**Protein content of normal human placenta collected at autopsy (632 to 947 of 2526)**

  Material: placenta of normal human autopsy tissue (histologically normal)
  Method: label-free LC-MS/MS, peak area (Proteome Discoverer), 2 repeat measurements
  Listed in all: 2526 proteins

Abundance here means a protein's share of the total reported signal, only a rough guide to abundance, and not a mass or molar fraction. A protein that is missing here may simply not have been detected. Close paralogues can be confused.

  PSMA3 Proteasome subunit alpha type-3; 110 ppm
  TUBB1 Tubulin beta-1 chain; 110 ppm
  LIN28B Protein lin-28 homolog B; 110 ppm
  SNRPD1 Small nuclear ribonucleoprotein Sm D1; 110 ppm
  ETFDH Electron transfer flavoprotein-ubiquinone oxidoreductase, mitochondrial; 110 ppm
  DLAT Dihydrolipoyllysine-residue acetyltransferase component of pyruvate dehydrogenase complex, mitochondrial; 110 ppm
  RPS3A Small ribosomal subunit protein eS1; 110 ppm
  SRSF1 Serine/arginine-rich splicing factor 1; 110 ppm
  ALPG Alkaline phosphatase, germ cell type; 110 ppm
  DLST Dihydrolipoyllysine-residue succinyltransferase component of 2-oxoglutarate dehydrogenase complex, mitochondrial; 110 ppm
  SERPINA6 Corticosteroid-binding globulin; 110 ppm
  ARHGDIB Rho GDP-dissociation inhibitor 2; 110 ppm, detected in 1 of 2
  SRI Sorcin; 110 ppm
  SF3B3 Splicing factor 3B subunit 3; 110 ppm
  CCT6A T-complex protein 1 subunit zeta; 110 ppm
  PABPC1L2A Polyadenylate-binding protein 1-like 2; 110 ppm
  RAC1 Ras-related C3 botulinum toxin substrate 1; 110 ppm
  RAC2 Ras-related C3 botulinum toxin substrate 2; 110 ppm
  RAC3 Ras-related C3 botulinum toxin substrate 3; 110 ppm
  RPS7 Small ribosomal subunit protein eS7; 110 ppm
  ATP5PO ATP synthase peripheral stalk subunit OSCP, mitochondrial; 110 ppm
  NAGK N-acetyl-D-glucosamine kinase; 110 ppm
  RPL31 Large ribosomal subunit protein eL31; 110 ppm
  GRHPR Glyoxylate reductase/hydroxypyruvate reductase; 110 ppm
  ACLY ATP-citrate synthase; 110 ppm
  SNX3 Sorting nexin-3; 110 ppm
  AP2B1 AP-2 complex subunit beta; 110 ppm
  RPL38 Large ribosomal subunit protein eL38; 110 ppm
  HP1BP3 Heterochromatin protein 1-binding protein 3; 110 ppm
  SPTBN1 Spectrin beta chain, non-erythrocytic 1; 110 ppm
  KRT77 Keratin, type II cytoskeletal 1b; 110 ppm
  RUVBL1 RuvB-like 1; 100 ppm
  PA2G4 Proliferation-associated protein 2G4; 100 ppm
  SLC3A2 Amino acid transporter heavy chain SLC3A2; 100 ppm
  ALYREF THO complex subunit 4; 100 ppm
  LMNB1 Lamin-B1; 100 ppm
  AHSP Alpha-hemoglobin-stabilizing protein; 100 ppm
  GPD2 Glycerol-3-phosphate dehydrogenase, mitochondrial; 100 ppm
  C1QBP Complement component 1 Q subcomponent-binding protein, mitochondrial; 100 ppm
  APOH Beta-2-glycoprotein 1; 100 ppm
  PTPA Serine/threonine-protein phosphatase 2A activator; 100 ppm
  ERO1A ERO1-like protein alpha; 100 ppm
  DDT D-dopachrome decarboxylase; 100 ppm
  POGLUT3 Protein O-glucosyltransferase 3; 100 ppm
  PDHA1 Pyruvate dehydrogenase E1 component subunit alpha, somatic form, mitochondrial; 100 ppm
  EIF5A Eukaryotic translation initiation factor 5A-1; 100 ppm
  RPA3 Replication protein A 14 kDa subunit; 100 ppm
  NPM1 Nucleophosmin; 100 ppm
  GNA11 Guanine nucleotide-binding protein subunit alpha-11; 100 ppm
  CKAP4 Cytoskeleton-associated protein 4; 100 ppm
  THBS1 Thrombospondin-1; 100 ppm
  GDI1 Rab GDP dissociation inhibitor alpha; 100 ppm
  TXNRD1 Thioredoxin reductase 1, cytoplasmic; 99 ppm
  SERBP1 SERPINE1 mRNA-binding protein 1; 99 ppm, detected in 1 of 2
  TUFM Elongation factor Tu, mitochondrial; 99 ppm
  RPL13 Large ribosomal subunit protein eL13; 99 ppm
  RPL8 Large ribosomal subunit protein uL2; 98 ppm
  DAB2 Disabled homolog 2; 98 ppm
  ETHE1 Persulfide dioxygenase ETHE1, mitochondrial; 98 ppm
  TLN2 Talin-2; 97 ppm
  FLNC Filamin-C; 97 ppm
  RAB5B Ras-related protein Rab-5B; 96 ppm
  CLIC5 Chloride intracellular channel protein 5; 96 ppm
  KRT17 Keratin, type I cytoskeletal 17; 96 ppm
  IGHV3-74 Immunoglobulin heavy variable 3-74; 96 ppm, detected in 1 of 2
  RSU1 Ras suppressor protein 1; 95 ppm
  STX12 Syntaxin-12; 95 ppm
  RPL5 Large ribosomal subunit protein uL18; 95 ppm
  PFKL ATP-dependent 6-phosphofructokinase, liver type; 95 ppm
  APEX1 DNA repair nuclease/redox regulator APEX1; 95 ppm
  HSD17B10 3-hydroxyacyl-CoA dehydrogenase type-2; 95 ppm
  H1-0 Histone H1.0; 95 ppm
  RPS21 Small ribosomal subunit protein eS21; 94 ppm, detected in 1 of 2
  AP2A1 AP-2 complex subunit alpha-1; 94 ppm
  DEK Protein DEK; 94 ppm
  RTCB RNA-splicing ligase RtcB homolog; 93 ppm
  HSD11B2 11-beta-hydroxysteroid dehydrogenase type 2; 93 ppm
  NCEH1 Neutral cholesterol ester hydrolase 1; 92 ppm
  HEBP1 Heme-binding protein 1; 92 ppm
  RO60 RNA-binding protein RO60; 92 ppm
  NPEPPS Puromycin-sensitive aminopeptidase; 91 ppm
  AP1B1 AP-1 complex subunit beta-1; 91 ppm
  ESD S-formylglutathione hydrolase; 90 ppm
  DIABLO Diablo IAP-binding mitochondrial protein; 90 ppm
  COPS3 COP9 signalosome complex subunit 3; 90 ppm
  SLC25A24 Mitochondrial adenyl nucleotide antiporter SLC25A24; 89 ppm
  LMAN2 Vesicular integral-membrane protein VIP36; 89 ppm
  AKR1A1 Aldo-keto reductase family 1 member A1; 88 ppm
  CAPNS1 Calpain small subunit 1; 88 ppm
  GSTO1 Glutathione S-transferase omega-1; 88 ppm
  MAPRE1 Microtubule-associated protein RP/EB family member 1; 88 ppm
  KHSRP Far upstream element-binding protein 2; 88 ppm
  LRP1 Prolow-density lipoprotein receptor-related protein 1; 88 ppm
  SNX2 Sorting nexin-2; 87 ppm
  RNPC3 RNA-binding region-containing protein 3; 87 ppm
  SRSF9 Serine/arginine-rich splicing factor 9; 87 ppm
  PAFAH1B1 Platelet-activating factor acetylhydrolase IB subunit beta; 86 ppm
  RPS4X Small ribosomal subunit protein eS4, X isoform; 86 ppm
  SNRPD3 Small nuclear ribonucleoprotein Sm D3; 86 ppm
  STX7 Syntaxin-7; 86 ppm, detected in 1 of 2
  MATR3 Matrin-3; 85 ppm
  ARPC3 Actin-related protein 2/3 complex subunit 3; 85 ppm
  APRT Adenine phosphoribosyltransferase; 85 ppm
  VDAC2 Non-selective voltage-gated ion channel VDAC2; 85 ppm
  IGHV3-30 Immunoglobulin heavy variable 3-30; 85 ppm
  SEPTIN6 Septin-6; 85 ppm
  RPS17 Small ribosomal subunit protein eS17; 84 ppm
  AK3 GTP:AMP phosphotransferase AK3, mitochondrial; 84 ppm
  SPTB Spectrin beta chain, erythrocytic; 84 ppm
  MAT2A S-adenosylmethionine synthase isoform type-2; 84 ppm
  RPL29 Large ribosomal subunit protein eL29; 84 ppm, detected in 1 of 2
  RPL7 Large ribosomal subunit protein uL30; 84 ppm
  RPL10A Large ribosomal subunit protein uL1; 84 ppm
  CTNNA2 Catenin alpha-2; 83 ppm
  CAPN1 Calpain-1 catalytic subunit; 83 ppm
  FERMT2 Fermitin family homolog 2; 83 ppm
  SCFD1 Sec1 family domain-containing protein 1; 83 ppm
  PLCH1 1-phosphatidylinositol 4,5-bisphosphate phosphodiesterase eta-1; 83 ppm
  PSMD4 26S proteasome non-ATPase regulatory subunit 4; 82 ppm
  AP2A2 AP-2 complex subunit alpha-2; 82 ppm
  NUTF2 Nuclear transport factor 2; 82 ppm, detected in 1 of 2
  MAT1A S-adenosylmethionine synthase isoform type-1; 82 ppm
  SLC44A2 Choline transporter-like protein 2; 82 ppm
  HPR Haptoglobin-related protein; 82 ppm
  KRT73 Keratin, type II cytoskeletal 73; 82 ppm
  MYLK Myosin light chain kinase, smooth muscle; 82 ppm
  RALYL RNA-binding Raly-like protein; 82 ppm, detected in 1 of 2
  RASA1 Ras GTPase-activating protein 1; 81 ppm
  TGFBI Transforming growth factor-beta-induced protein ig-h3; 81 ppm
  GLRX Glutaredoxin-1; 81 ppm, detected in 1 of 2
  CYB5R1 NADH-cytochrome b5 reductase 1; 81 ppm
  SEPTIN11 Septin-11; 81 ppm
  CCAR2 Cell cycle and apoptosis regulator protein 2; 81 ppm
  RPS27L Ribosomal protein eS27-like; 81 ppm
  LAMB1 Laminin subunit beta-1; 81 ppm
  RPL36 Large ribosomal subunit protein eL36; 81 ppm, detected in 1 of 2
  CNN3 Calponin-3; 81 ppm
  CCT4 T-complex protein 1 subunit delta; 81 ppm
  LRPAP1 Alpha-2-macroglobulin receptor-associated protein; 80 ppm
  RPL24 Large ribosomal subunit protein eL24; 80 ppm
  PDIA5 Protein disulfide-isomerase A5; 80 ppm
  CPT2 Carnitine O-palmitoyltransferase 2, mitochondrial; 80 ppm
  NEDD8 Ubiquitin-like protein NEDD8; 80 ppm, detected in 1 of 2
  RDH13 Retinol dehydrogenase 13; 79 ppm
  DDX1 ATP-dependent RNA helicase DDX1; 79 ppm
  PF4 Platelet factor 4; 79 ppm
  RAB5C Ras-related protein Rab-5C; 79 ppm
  TPD52L2 Tumor protein D54; 79 ppm
  GNS N-acetylglucosamine-6-sulfatase; 79 ppm
  IGLV3-21 Immunoglobulin lambda variable 3-21; 79 ppm, detected in 1 of 2
  HSD17B4 Peroxisomal multifunctional enzyme type 2; 79 ppm
  EML2 Echinoderm microtubule-associated protein-like 2; 79 ppm
  PPBP Platelet basic protein; 78 ppm
  GNPDA1 Glucosamine-6-phosphate deaminase 1; 78 ppm, detected in 1 of 2
  PSME2 Proteasome activator complex subunit 2; 78 ppm
  HP Haptoglobin; 78 ppm
  BCAT2 Branched-chain-amino-acid aminotransferase, mitochondrial; 78 ppm
  RPS10 Small ribosomal subunit protein eS10; 78 ppm
  DNPEP Aspartyl aminopeptidase; 77 ppm
  MYL9 Myosin regulatory light polypeptide 9; 77 ppm
  NME2P1 Putative nucleoside diphosphate kinase; 77 ppm, detected in 1 of 2
  UQCRC1 Cytochrome b-c1 complex subunit 1, mitochondrial; 77 ppm
  PRKAR2B cAMP-dependent protein kinase type II-beta regulatory subunit; 77 ppm
  GSR Glutathione reductase, mitochondrial; 77 ppm
  POFUT1 GDP-fucose protein O-fucosyltransferase 1; 76 ppm
  NAMPT Nicotinamide phosphoribosyltransferase; 76 ppm, detected in 1 of 2
  KRT14 Keratin, type I cytoskeletal 14; 76 ppm, detected in 1 of 2
  KRT16 Keratin, type I cytoskeletal 16; 76 ppm, detected in 1 of 2
  NAPA Alpha-soluble NSF attachment protein; 76 ppm
  XPO1 Exportin-1; 76 ppm
  ASAH1 Acid ceramidase; 76 ppm
  SKP1 S-phase kinase-associated protein 1; 76 ppm
  VPS26A Vacuolar protein sorting-associated protein 26A; 76 ppm
  RPS18 Small ribosomal subunit protein uS13; 76 ppm
  TUBB8 Tubulin beta-8 chain; 76 ppm
  PSMD2 26S proteasome non-ATPase regulatory subunit 2; 76 ppm
  AIFM1 Apoptosis-inducing factor 1, mitochondrial; 76 ppm
  ATP6V1B2 V-type proton ATPase subunit B, brain isoform; 76 ppm
  COPS4 COP9 signalosome complex subunit 4; 75 ppm
  EPB41L2 Band 4.1-like protein 2; 75 ppm
  VPS35 Vacuolar protein sorting-associated protein 35; 75 ppm
  PDCD4 Programmed cell death protein 4; 75 ppm
  ARPC5 Actin-related protein 2/3 complex subunit 5; 75 ppm, detected in 1 of 2
  PCSK1N ProSAAS; 75 ppm
  GLG1 Golgi apparatus protein 1; 74 ppm
  CRYZ Quinone oxidoreductase; 74 ppm
  PABPC1 Polyadenylate-binding protein 1; 74 ppm
  MYH10 Myosin-10; 74 ppm
  RPL17 Large ribosomal subunit protein uL22; 74 ppm
  PGM1 Phosphoglucomutase-1; 73 ppm
  COTL1 Coactosin-like protein; 73 ppm
  BSG Basigin; 73 ppm
  IQGAP3 Ras GTPase-activating-like protein IQGAP3; 73 ppm
  GPX3 Glutathione peroxidase 3; 73 ppm
  EIF2S1 Eukaryotic translation initiation factor 2 subunit 1; 72 ppm
  OGDHL 2-oxoglutarate dehydrogenase-like, mitochondrial; 72 ppm, detected in 1 of 2
  C9 Complement component C9; 72 ppm
  COPA Coatomer subunit alpha; 72 ppm
  IDH3G Isocitrate dehydrogenase [NAD] subunit gamma, mitochondrial; 72 ppm
  PARP1 Poly [ADP-ribose] polymerase 1; 71 ppm
  DGKA Diacylglycerol kinase alpha; 71 ppm
  COPG2 Coatomer subunit gamma-2; 71 ppm
  CMAS N-acylneuraminate cytidylyltransferase; 71 ppm
  CRK Adapter molecule crk; 71 ppm
  NAGA Alpha-N-acetylgalactosaminidase; 70 ppm
  NIPSNAP1 Protein NipSnap homolog 1; 70 ppm
  PAGE4 P antigen family member 4; 70 ppm
  LXN Latexin; 70 ppm
  LGALS3BP Galectin-3-binding protein; 70 ppm
  MESD LRP chaperone MESD; 70 ppm
  SUCLA2 Succinate--CoA ligase [ADP-forming] subunit beta, mitochondrial; 69 ppm
  COMT Catechol O-methyltransferase; 69 ppm
  SCRN1 Secernin-1; 69 ppm
  MACROH2A2 Core histone macro-H2A.2; 69 ppm, detected in 1 of 2
  ARL8A ADP-ribosylation factor-like protein 8A; 69 ppm
  ARL8B ADP-ribosylation factor-like protein 8B; 69 ppm
  HPRT1 Hypoxanthine-guanine phosphoribosyltransferase; 69 ppm
  TMT1A Thiol S-methyltransferase TMT1A; 69 ppm
  PSMB5 Proteasome subunit beta type-5; 69 ppm
  FUS RNA-binding protein FUS; 68 ppm
  CAND1 Cullin-associated NEDD8-dissociated protein 1; 68 ppm
  MT-CO2 Cytochrome c oxidase subunit 2; 68 ppm
  LYPLA1 Acyl-protein thioesterase 1; 68 ppm
  FTH1 Ferritin heavy chain; 68 ppm
  KRT38 Keratin, type I cuticular Ha8; 68 ppm, detected in 1 of 2
  PSMC6 26S proteasome regulatory subunit 10B; 68 ppm
  VPS29 Vacuolar protein sorting-associated protein 29; 68 ppm
  ATP6V1A V-type proton ATPase catalytic subunit A; 68 ppm
  GBP2 Guanylate-binding protein 2; 68 ppm
  CHCHD2 Coiled-coil-helix-coiled-coil-helix domain-containing protein 2; 67 ppm
  FKBP10 Peptidyl-prolyl cis-trans isomerase FKBP10; 67 ppm
  SEPTIN8 Septin-8; 67 ppm
  HK1 Hexokinase-1; 67 ppm
  UBE2V1 Ubiquitin-conjugating enzyme E2 variant 1; 67 ppm, detected in 1 of 2
  UBE2V2 Ubiquitin-conjugating enzyme E2 variant 2; 67 ppm, detected in 1 of 2
  NID1 Nidogen-1; 67 ppm
  RBMXL2 RNA-binding motif protein, X-linked-like-2; 67 ppm, detected in 1 of 2
  PREP Prolyl endopeptidase; 67 ppm
  PPA1 Inorganic pyrophosphatase; 66 ppm
  GFUS GDP-L-fucose synthase; 66 ppm
  COL15A1 Collagen alpha-1(XV) chain; 66 ppm
  ISOC2 Isochorismatase domain-containing protein 2; 66 ppm
  SH3BGRL Adapter SH3BGRL; 66 ppm
  PLS1 Plastin-1; 66 ppm
  NAP1L4 Nucleosome assembly protein 1-like 4; 66 ppm
  SEC13 Protein SEC13 homolog; 65 ppm
  NUCB2 Nucleobindin-2; 65 ppm
  VSIR V-type immunoglobulin domain-containing suppressor of T-cell activation; 65 ppm
  GRN Progranulin; 65 ppm, detected in 1 of 2
  PON2 Serum paraoxonase/arylesterase 2; 65 ppm
  DDAH1 N(G),N(G)-dimethylarginine dimethylaminohydrolase 1; 65 ppm
  NSFL1C NSFL1 cofactor p47; 65 ppm
  TXNDC17 Thioredoxin domain-containing protein 17; 65 ppm
  HEXB Beta-hexosaminidase subunit beta; 64 ppm
  EIF3F Eukaryotic translation initiation factor 3 subunit F; 64 ppm
  LSM8 U6 snRNA-associated Sm-like protein LSm8; 64 ppm, detected in 1 of 2
  RPL15 Large ribosomal subunit protein eL15; 64 ppm
  RPS4Y1 Small ribosomal subunit protein eS4, Y isoform 1; 64 ppm
  CORO1C Coronin-1C; 64 ppm
  EHD3 EH domain-containing protein 3; 64 ppm
  PDCD5 Programmed cell death protein 5; 64 ppm
  COX4I1 Cytochrome c oxidase subunit 4 isoform 1, mitochondrial; 63 ppm
  IGHA2 Immunoglobulin heavy constant alpha 2; 63 ppm
  LSM3 U6 snRNA-associated Sm-like protein LSm3; 63 ppm, detected in 1 of 2
  ECHS1 Enoyl-CoA hydratase, mitochondrial; 63 ppm
  KMO Kynurenine 3-monooxygenase; 62 ppm
  QDPR Dihydropteridine reductase; 62 ppm
  PSMD7 26S proteasome non-ATPase regulatory subunit 7; 62 ppm
  UBA2 SUMO-activating enzyme subunit 2; 62 ppm
  ADPGK ADP-dependent glucokinase; 62 ppm
  PPP2CA Serine/threonine-protein phosphatase 2A catalytic subunit alpha isoform; 61 ppm
  PSMB1 Proteasome subunit beta type-1; 61 ppm
  PDGFRA Platelet-derived growth factor receptor alpha; 61 ppm
  KIT Mast/stem cell growth factor receptor Kit; 61 ppm
  PDCD6IP Programmed cell death 6-interacting protein; 61 ppm
  IARS2 Isoleucine--tRNA ligase, mitochondrial; 61 ppm
  SPARC SPARC; 61 ppm
  XPNPEP1 Xaa-Pro aminopeptidase 1; 61 ppm
  RRAS Ras-related protein R-Ras; 61 ppm
  RPL34 Large ribosomal subunit protein eL34; 61 ppm, detected in 1 of 2
  RAP2A Ras-related protein Rap-2a; 61 ppm
  ERLEC1 Endoplasmic reticulum lectin 1; 61 ppm
  CCT3 T-complex protein 1 subunit gamma; 60 ppm
  GNG12 Guanine nucleotide-binding protein G(I)/G(S)/G(O) subunit gamma-12; 60 ppm
  PSMB7 Proteasome subunit beta type-7; 60 ppm
  DDX17 Probable ATP-dependent RNA helicase DDX17; 60 ppm
  SCAMP2 Secretory carrier-associated membrane protein 2; 60 ppm
  ATP5MF ATP synthase F(0) complex subunit f, mitochondrial; 60 ppm
  NANS N-acetylneuraminate-9-phosphate synthase; 60 ppm
  GGH Gamma-glutamyl hydrolase; 60 ppm
  TMX4 Thioredoxin-related transmembrane protein 4; 60 ppm
  AP2M1 AP-2 complex subunit mu; 59 ppm
  SLC25A3 Solute carrier family 25 member 3; 59 ppm
  PPP2CB Serine/threonine-protein phosphatase 2A catalytic subunit beta isoform; 59 ppm
  EIF2S3 Eukaryotic translation initiation factor 2 subunit 3; 58 ppm
  PDXK Pyridoxal kinase; 58 ppm
  NPC2 NPC intracellular cholesterol transporter 2; 58 ppm
  GLO1 Lactoylglutathione lyase; 58 ppm
  EML4 Echinoderm microtubule-associated protein-like 4; 58 ppm
  S100A13 Protein S100-A13; 57 ppm
  DPYS Dihydropyrimidinase; 57 ppm
  RAB2B Ras-related protein Rab-2B; 57 ppm
  PRKAR2A cAMP-dependent protein kinase type II-alpha regulatory subunit; 57 ppm
  CCT5 T-complex protein 1 subunit epsilon; 57 ppm
  ARCN1 Coatomer subunit delta; 57 ppm
  CTSZ Cathepsin Z; 57 ppm
  RAP2B Ras-related protein Rap-2b; 57 ppm
  FN1 Fibronectin; 57 ppm
  SNX1 Sorting nexin-1; 56 ppm
  F9 Coagulation factor IX; 56 ppm
  TPR Nucleoprotein TPR; 56 ppm
  IDO1 Indoleamine 2,3-dioxygenase 1; 56 ppm
  SCP2 Sterol carrier protein 2; 56 ppm
  FDPS Farnesyl pyrophosphate synthase; 56 ppm
  HNRNPA0 Heterogeneous nuclear ribonucleoprotein A0; 56 ppm
  FUBP1 Far upstream element-binding protein 1; 55 ppm